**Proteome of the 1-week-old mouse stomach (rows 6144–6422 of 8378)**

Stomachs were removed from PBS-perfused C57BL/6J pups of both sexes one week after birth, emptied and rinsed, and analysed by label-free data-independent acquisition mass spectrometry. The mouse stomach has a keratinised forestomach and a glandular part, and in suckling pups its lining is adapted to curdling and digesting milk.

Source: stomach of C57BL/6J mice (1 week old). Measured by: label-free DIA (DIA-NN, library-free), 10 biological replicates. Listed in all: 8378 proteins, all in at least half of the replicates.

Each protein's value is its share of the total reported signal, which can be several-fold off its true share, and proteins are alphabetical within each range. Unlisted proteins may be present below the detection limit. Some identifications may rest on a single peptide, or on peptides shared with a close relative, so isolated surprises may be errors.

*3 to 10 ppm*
Abhd13 – Protein ABHD13 [Q80UX8]
Acbd6 – Acyl-CoA-binding domain-containing protein 6 [Q9D061]
Acox2 – Peroxisomal acyl-coenzyme A oxidase 2 [Q9QXD1]
Adam9 – Disintegrin and metalloproteinase domain-containing protein 9 [Q61072]
Adat2 – tRNA-specific adenosine deaminase 2 [Q6P6J0]
Adss1 – Adenylosuccinate synthetase isozyme 1 [P28650]
Agfg2 – Arf-GAP domain and FG repeat-containing protein 2 [Q80WC7]
Akap10 – A-kinase anchor protein 10, mitochondrial [O88845]
Angel2 – Protein angel homolog 2 [Q8K1C0]
Ankle2 – Ankyrin repeat and LEM domain-containing protein 2 [Q6P1H6]
Ankrd10 – Ankyrin repeat domain-containing protein 10 [Q99LW0]
Anln – Anillin [Q8K298]
Antxr1 – Anthrax toxin receptor 1 [Q9CZ52]
Arhgap12 – Rho GTPase-activating protein 12 [Q8C0D4]
Arhgap27 – Rho GTPase-activating protein 27 [A2AB59]
Arhgef10 – Rho guanine nucleotide exchange factor 10 [Q8C033]
Arhgef10l – Rho guanine nucleotide exchange factor 10-like protein [A2AWP8]
Arhgef26 – Rho guanine nucleotide exchange factor (GEF) 26 [D3YYY8]
Arl15 – ADP-ribosylation factor-like protein 15 [Q8BGR6]
Arsk – Arylsulfatase K [Q9D2L1]
Atad5 – ATPase family AAA domain-containing protein 5 [Q4QY64]
Atg16l1 – Autophagy-related protein 16-1 [Q8C0J2]
Atg9a – Autophagy-related protein 9A [Q68FE2]
Atp11b – Phospholipid-transporting ATPase IF [Q6DFW5]
Atpaf1 – ATP synthase mitochondrial F1 complex assembly factor 1 [Q811I0]
AU041133 – Expressed sequence AU041133 [A0A0J9YVH3]
Bag4 – BAG family molecular chaperone regulator 4 [Q8CI61]
Borcs5 – BLOC-1-related complex subunit 5 [Q9D920]
Brat1 – Integrator complex assembly factor BRAT1 [Q8C3R1]
Brd1 – Bromodomain-containing protein 1 [G5E8P1]
Bscl2 – Seipin [Q9Z2E9]
C1qc – Complement C1q subcomponent subunit C [Q02105]
Caskin2 – Caskin-2 [Q8VHK1]
Cdk13 – Cyclin-dependent kinase 13 [Q69ZA1]
Cebpz – CCAAT/enhancer-binding protein zeta [P53569]
Cemip2 – Cell surface hyaluronidase [Q5FWI3]
Cetn3 – Centrin-3 [O35648]
Chchd5 – Coiled-coil-helix-coiled-coil-helix domain-containing protein 5 [Q9CQP3]
Chd8 – Chromodomain-helicase-DNA-binding protein 8 [Q09XV5]
Ckap2 – Cytoskeleton-associated protein 2 [Q3V1H1]
Cks2 – Cyclin-dependent kinases regulatory subunit 2 [P56390]
Cln5 – Bis(monoacylglycero)phosphate synthase CLN5 [Q3UMW8]
Cmc4 – Cx9C motif-containing protein 4 [Q61908]
Cnot11 – CCR4-NOT transcription complex subunit 11 [Q9CWN7]
Cox19 – Cytochrome c oxidase assembly protein COX19 [Q8K0C8]
Crlf3 – Cytokine receptor-like factor 3 [Q9Z2L7]
Csnk1g1 – Casein kinase I isoform gamma-1 [Q8BTH8]
Ctdnep1 – CTD nuclear envelope phosphatase 1 [Q3TP92]
Ctnnal1 – Alpha-catulin [O88327]
Cwc25 – Pre-mRNA-splicing factor CWC25 homolog [Q9DBF7]
Cyb561d2 – Transmembrane reductase CYB561D2 [Q9WUE3]
Cyb5r4 – Cytochrome b5 reductase 4 [Q3TDX8]
Cyp2b10 – Cytochrome P450 2B10 [P12791]
Cyp39a1 – 24-hydroxycholesterol 7-alpha-hydroxylase [Q9JKJ9]
Cysrt1 – Cysteine-rich tail protein 1 [Q9D1E4]
Daglb – Diacylglycerol lipase-beta [Q91WC9]
Dcaf1 – DDB1- and CUL4-associated factor 1 [Q80TR8]
Dcaf5 – DDB1- and CUL4-associated factor 5 [Q80T85]
Dcun1d4 – DCN1-like protein 4 [Q8CCA0]
Dennd5a – DENN domain-containing protein 5A [Q6PAL8]
Derpc – Decreased expression in renal and prostate cancer protein [P0CG14]
Dgat2 – Diacylglycerol O-acyltransferase 2 [Q9DCV3]
Dgka – Diacylglycerol kinase alpha [O88673]
Dip2a – Disco-interacting protein 2 homolog A [Q8BWT5]
Dolpp1 – Dolichyldiphosphatase 1 [Q9JMF7]
Dph1 – 2-(3-amino-3-carboxypropyl)histidine synthase subunit 1 [Q5NCQ5]
Dph2 – 2-(3-amino-3-carboxypropyl)histidine synthase subunit 2 [Q9CR25]
E2f4 – Transcription factor E2F4 [Q8R0K9]
Egflam – Pikachurin [Q4VBE4]
Ehmt1 – Histone-lysine N-methyltransferase EHMT1 [Q5DW34]
Eif4enif1 – Eukaryotic translation initiation factor 4E transporter [Q9EST3]
Elf2 – ETS-related transcription factor Elf-2 [Q9JHC9]
Elp4 – Elongator complex protein 4 [Q9ER73]
Elp5 – Elongator complex protein 5 [Q99L85]
Elp6 – Elongator complex protein 6 [Q8BK75]
Enpp5 – Ectonucleotide pyrophosphatase/phosphodiesterase family member 5 [Q9EQG7]
Evi5l – Ecotropic viral integration site 5-like [H3BKQ3]
Fam83g – Protein FAM83G [Q5SWY7]
Fbxo7 – F-box only protein 7 [Q3U7U3]
Fez2 – Fasciculation and elongation protein zeta-2 [Q6TYB5]
Fibp – Acidic fibroblast growth factor intracellular-binding protein [Q9JI19]
Fmc1 – Protein FMC1 homolog [Q9CR13]
Foxf1 – Forkhead box protein F1 [Q61080]
Fxyd7 – FXYD domain-containing ion transport regulator 7 [P59648]
Gga3 – ADP-ribosylation factor-binding protein GGA3 [Q8BMI3]
Ggact – Gamma-glutamylaminecyclotransferase [Q923B0]
Gm12394 – Predicted gene 12394 [A2AKP6]
Gm3336 – Predicted gene 3336 [J3QMQ6]
Gna12 – Guanine nucleotide-binding protein subunit alpha-12 [P27600]
Gnaz – Guanine nucleotide-binding protein G(z) subunit alpha [O70443]
Gnpat – Dihydroxyacetone phosphate acyltransferase [P98192]
Gpatch11 – G patch domain-containing protein 11 [Q3UFS4]
Gprin3 – G protein-regulated inducer of neurite outgrowth 3 [Q8BWS5]
Gramd2b – GRAM domain-containing protein 2B [Q6PEM6]
Gtf2h4 – General transcription factor IIH subunit 4 [O70422]
Hcrtr2 – Orexin receptor type 2 [P58308]
Hdac3 – Histone deacetylase 3 [O88895]
Herc1 – HECT and RLD domain-containing E3 ubiquitin protein ligase family member 1 [E9PZP8]
Hgh1 – Protein HGH1 homolog [Q8C3I8]
Hk3 – Hexokinase-3 [Q3TRM8]
Hkdc1 – Hexokinase HKDC1 [Q91W97]
Iap – IgE-binding protein [P03975]
Ids – Iduronate 2-sulfatase [Q08890]
Igf2bp1 – Insulin-like growth factor 2 mRNA-binding protein 1 [O88477]
Ighv10-3 – Immunoglobulin heavy variable V10-3 [A0A075B5T6]
Inpp5f – Phosphatidylinositide phosphatase SAC2 [Q8CDA1]
Itfg1 – T-cell immunomodulatory protein [Q99KW9]
Jund – Transcription factor JunD [P15066]
Kcmf1 – E3 ubiquitin-protein ligase KCMF1 [Q80UY2]
Kctd1 – BTB/POZ domain-containing protein KCTD1 [Q5M956]
Kdm2a – Lysine-specific demethylase 2A [P59997]
Kdm6a – Lysine-specific demethylase 6A [O70546]
Kiaa0513 – Uncharacterized protein KIAA0513 [Q8R0A7]
Kif11 – Kinesin-like protein KIF11 [Q6P9P6]
Kif3a – Kinesin-like protein KIF3A [P28741]
Kif4 – Chromosome-associated kinesin KIF4 [P33174]
Kifbp – KIF-binding protein [Q6ZPU9]
Lats1 – Serine/threonine-protein kinase LATS1 [Q8BYR2]
Ldlrap1 – Low density lipoprotein receptor adapter protein 1 [Q8C142]
Leprot – Leptin receptor gene-related protein [O89013]
Llph – Protein LLP homolog [Q9D945]
Lrrc8c – Volume-regulated anion channel subunit LRRC8C [Q8R502]
Lrrn4cl – LRRN4 C-terminal-like protein [Q3TYX2]
Maged1 – Melanoma-associated antigen D1 [Q9QYH6]
Man1b1 – Endoplasmic reticulum mannosyl-oligosaccharide 1,2-alpha-mannosidase [A2AJ15]
Man1c1 – alpha-1,2-Mannosidase [Q6NXK9]
Map3k7 – Mitogen-activated protein kinase kinase kinase 7 [Q62073]
Mars2 – Methionine--tRNA ligase, mitochondrial [Q499X9]
Mau2 – MAU2 chromatid cohesion factor homolog [Q9D2X5]
Mcur1 – Mitochondrial calcium uniporter regulator 1 [Q9CXD6]
Med1 – Mediator of RNA polymerase II transcription subunit 1 [Q925J9]
Med14 – Mediator of RNA polymerase II transcription subunit 14 [A2ABV5]
Med18 – Mediator of RNA polymerase II transcription subunit 18 [Q9CZ82]
Med9 – Mediator of RNA polymerase II transcription subunit 9 [Q8VCS6]
Mepce – 7SK snRNA methylphosphate capping enzyme [Q8K3A9]
Mettl1 – tRNA (guanine-N(7)-)-methyltransferase [Q9Z120]
Mfsd1 – Lysosomal dipeptide transporter MFSD1 [Q9DC37]
Mier1 – Mesoderm induction early response protein 1 [Q5UAK0]
Mocs1 – Molybdenum cofactor biosynthesis protein 1 [Q5RKZ7]
Morc2a – ATPase MORC2A [Q69ZX6]
Msi1 – RNA-binding protein Musashi homolog 1 [Q61474]
Mtcl3 – Microtubule cross-linking factor 3 [Q6NZL0]
Mthfs – 5-formyltetrahydrofolate cyclo-ligase [Q9D110]
Mtm1 – Myotubularin [Q9Z2C5]
Napb – Beta-soluble NSF attachment protein [P28663]
Nbr1 – Next to BRCA1 gene 1 protein [P97432]
Ncapd3 – Condensin-2 complex subunit D3 [Q6ZQK0]
Nedd1 – Protein NEDD1 [P33215]
Negr1 – Neuronal growth regulator 1 [Q80Z24]
Neu1 – Sialidase-1 [O35657]
Nlgn3 – Neuroligin-3 [Q8BYM5]
Nme7 – Nucleoside diphosphate kinase homolog 7 [Q9QXL8]
Noc2l – Nucleolar complex protein 2 homolog [Q9WV70]
Nol3 – Nucleolar protein 3 [Q9D1X0]
Nop14 – Nucleolar protein 14 [Q8R3N1]
Olfm1 – Noelin [O88998]
Optn – Optineurin [Q8K3K8]
Otub2 – Ubiquitin thioesterase OTUB2 [Q9CQX0]
P3h2 – Prolyl 3-hydroxylase 2 [Q8CG71]
Pak5 – Serine/threonine-protein kinase PAK 5 [Q8C015]
Pan2 – PAN2-PAN3 deadenylation complex catalytic subunit Pan2 [Q8BGF7]
Parp14 – Protein mono-ADP-ribosyltransferase PARP14 [Q2EMV9]
Pde1a – Dual specificity calcium/calmodulin-dependent 3',5'-cyclic nucleotide phosphodiesterase 1A [Q61481]
Pex16 – Peroxisomal membrane protein PEX16 [Q91XC9]
Pex3 – Peroxisomal biogenesis factor 3 [Q9QXY9]
Phf3 – PHD finger protein 3 [B2RQG2]
Pi16 – Peptidase inhibitor 16 [Q9ET66]
Pi4kb – Phosphatidylinositol 4-kinase beta [Q8BKC8]
Piezo1 – Piezo-type mechanosensitive ion channel component 1 [E2JF22]
Pigg – GPI ethanolamine phosphate transferase 2 [D3Z3Y1]
Pigr – Polymeric immunoglobulin receptor [O70570]
Pip4p2 – Type 2 phosphatidylinositol 4,5-bisphosphate 4-phosphatase [Q9CZX7]
Pitpnm2 – Membrane-associated phosphatidylinositol transfer protein 2 [Q6ZPQ6]
Pla2g12b – Group XIIB secretory phospholipase A2-like protein [Q99P27]
Plekhf1 – Pleckstrin homology domain-containing family F member 1 [Q3TB82]
Plin1 – Perilipin-1 [Q8CGN5]
Plp1 – Myelin proteolipid protein [P60202]
Plxnb1 – Plexin-B1 [Q8CJH3]
Pnkd – Probable thioesterase PNKD [Q69ZP3]
Pold4 – DNA polymerase delta subunit 4 [Q9CWP8]
Pomp – Proteasome maturation protein [Q9CQT5]
Pon1 – Serum paraoxonase/arylesterase 1 [P52430]
Ppm1l – Protein phosphatase 1L [Q8BHN0]
Prkd3 – Serine/threonine-protein kinase D3 [Q8K1Y2]
Prss1 – Protease, serine 1 (trypsin 1) [Q9Z1R9]
Psmg3 – Proteasome assembly chaperone 3 [Q9CZH3]
Ptcd2 – Pentatricopeptide repeat-containing protein 2, mitochondrial [Q8R3K3]
Ptpn12 – Tyrosine-protein phosphatase non-receptor type 12 [P35831]
Ptprn2 – Receptor-type tyrosine-protein phosphatase N2 [P80560]
Q9CYS6 – Uncharacterized protein C2orf72 homolog
Qrsl1 – Glutamyl-tRNA(Gln) amidotransferase subunit A, mitochondrial [Q9CZN8]
Rab43 – Ras-related protein Rab-43 [Q8CG50]
Rarres2 – Retinoic acid receptor responder protein 2 [Q9DD06]
Rbbp6 – E3 ubiquitin-protein ligase RBBP6 [P97868]
Rcbtb2 – RCC1 and BTB domain-containing protein 2 [Q99LJ7]
Rchy1 – RING finger and CHY zinc finger domain-containing protein 1 [Q9CR50]
Rgs3 – Regulator of G-protein signaling 3 [Q9DC04]
Rhbdd2 – Rhomboid domain-containing protein 2 [Q8VEK2]
Rhbg – Ammonium transporter Rh type B [Q8BUX5]
Riox1 – Ribosomal oxygenase 1 [Q9JJF3]
Rnf31 – E3 ubiquitin-protein ligase RNF31 [Q924T7]
Rsf1 – Remodeling and spacing factor 1 [E9PWW9]
Sacs – Sacsin [Q9JLC8]
Samd4b – Protein Smaug homolog 2 [Q80XS6]
Samd9l – Sterile alpha motif domain-containing protein 9-like [Q69Z37]
Scara5 – Scavenger receptor class A member 5 [Q8K299]
Sdhaf2 – Succinate dehydrogenase assembly factor 2, mitochondrial [Q8C6I2]
Sdsl – Serine dehydratase-like [Q8R238]
Sec14l4 – SEC14-like protein 4 [Q8R0F9]
Sema7a – Semaphorin-7A [Q9QUR8]
Senp3 – Sentrin-specific protease 3 [Q9EP97]
Setd1a – Histone-lysine N-methyltransferase SETD1A [E9PYH6]
Sft2d3 – Vesicle transport protein SFT2C [Q9CSV6]
Sh3bp4 – SH3 domain-binding protein 4 [Q921I6]
Sin3b – Paired amphipathic helix protein Sin3b [Q62141]
Sipa1 – Signal-induced proliferation-associated protein 1 [P46062]
Slc25a23 – Mitochondrial adenyl nucleotide antiporter SLC25A23 [Q6GQS1]
Slc26a2 – Sulfate transporter [Q62273]
Slc28a3 – Solute carrier family 28 member 3 [Q9ERH8]
Slc37a4 – Solute carrier family 37 (glucose-6-phosphate transporter), member 4 [A0A1L1SUI3]
Slc39a6 – Zinc transporter ZIP6 [Q8C145]
Slc4a1ap – Solute carrier family 4 (anion exchanger), member 1, adaptor protein [E9PX68]
Slc6a9 – Sodium- and chloride-dependent glycine transporter 1 [P28571]
Smarcd3 – SWI/SNF-related matrix-associated actin-dependent regulator of chromatin subfamily D member 3 [Q6P9Z1]
Smg1 – Serine/threonine-protein kinase SMG1 [Q8BKX6]
Smpx – Small muscular protein [Q9DC77]
Smyd3 – Histone-lysine N-methyltransferase SMYD3 [Q9CWR2]
Snx30 – Sorting nexin-30 [Q8CE50]
Spta1 – Spectrin alpha chain, erythrocytic 1 [P08032]
Srcap – Snf2-related CREBBP activator protein [A0A087WQ44]
St6galnac2 – Alpha-N-acetylgalactosaminide alpha-2,6-sialyltransferase 2 [P70277]
Syne3 – Nesprin-3 [Q4FZC9]
Taf5 – Transcription initiation factor TFIID subunit 5 [Q8C092]
Tap2 – Antigen peptide transporter 2 [P36371]
Tarbp2 – RISC-loading complex subunit TARBP2 [P97473]
Tbc1d14 – TBC1 domain family member 14 [Q8CGA2]
Tcea3 – Transcription elongation factor A protein 3 [P23881]
Tdp1 – Tyrosyl-DNA phosphodiesterase 1 [Q8BJ37]
Them4 – Acyl-coenzyme A thioesterase THEM4 [Q3UUI3]
Timm22 – Mitochondrial import inner membrane translocase subunit Tim22 [Q9CQ85]
Timp2 – Metalloproteinase inhibitor 2 [P25785]
Tk1 – Thymidine kinase, cytosolic [P04184]
Tmem256 – Transmembrane protein 256 [Q5F285]
Tmem260 – Protein O-mannosyl-transferase TMEM260 [Q8BMD6]
Tmem41a – Transmembrane protein 41A [Q9D8U2]
Tmem59 – Transmembrane protein 59 [Q9QY73]
Tmem79 – Transmembrane protein 79 [Q9D709]
Tmem94 – Transmembrane protein 94 [Q7TSH8]
Tnrc6b – Trinucleotide repeat-containing gene 6B protein [Q8BKI2]
Tp53rkb – EKC/KEOPS complex subunit Tp53rkb [Q99PW4]
Tpd52l1 – Tumor protein D53 [O54818]
Tpte – Transmembrane phosphatase with tensin homology [G5E8H5]
Traf2 – TNF receptor-associated factor 2 [P39429]
Trappc10 – Trafficking protein particle complex subunit 10 [Q3TLI0]
Trim24 – Transcription intermediary factor 1-alpha [Q64127]
Trpm4 – Transient receptor potential cation channel subfamily M member 4 [Q7TN37]
Tsen15 – tRNA-splicing endonuclease subunit Sen15 [Q8R3W5]
Txndc15 – Thioredoxin domain-containing protein 15 [Q6P6J9]
Ubap1 – Ubiquitin-associated protein 1 [Q8BH48]
Ube2j1 – Ubiquitin-conjugating enzyme E2 J1 [Q9JJZ4]
Usp16 – Ubiquitin carboxyl-terminal hydrolase 16 [Q99LG0]
Utp6 – U3 small nucleolar RNA-associated protein 6 homolog [Q8VCY6]
Vars2 – Valine--tRNA ligase, mitochondrial [Q3U2A8]
Vav1 – Proto-oncogene vav [P27870]
Vav3 – Guanine nucleotide exchange factor VAV3 [Q9R0C8]
Vgll4 – Transcription cofactor vestigial-like protein 4 [Q80V24]
Wbp4 – WW domain-binding protein 4 [Q61048]
Wwp1 – NEDD4-like E3 ubiquitin-protein ligase WWP1 [Q8BZZ3]
Xpc – DNA repair protein complementing XP-C cells homolog [P51612]
Xylb – Xylulose kinase [Q3TNA1]
Yipf6 – Protein YIPF6 [Q8BR70]
Ypel5 – Protein yippee-like 5 [P62700]
Zcchc3 – Zinc finger CCHC domain-containing protein 3 [Q8BPK2]
Zfp37 – Zinc finger protein 37 [P17141]
Zfp91 – E3 ubiquitin-protein ligase ZFP91 [Q62511]
Zmynd11 – Zinc finger MYND domain-containing protein 11 [Q8R5C8]
Znf330 – Zinc finger protein 330 [Q922H9]
Znf503 – Zinc finger protein 503 [Q7TMA2]
Zng1 – Zinc-regulated GTPase metalloprotein activator 1 [Q8VEH6]